## Citrate synthase (APZ42_017709) in Daphnia magna [A0A162CJG4]

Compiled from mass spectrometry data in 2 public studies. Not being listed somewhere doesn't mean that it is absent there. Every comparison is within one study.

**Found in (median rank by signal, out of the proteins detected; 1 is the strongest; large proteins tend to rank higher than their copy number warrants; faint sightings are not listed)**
* whole body	rank 120 of 4400 (1 study)
* gut	rank 170 of 5000 (1 study)
* whole organism	rank 390 of 2300 (1 study)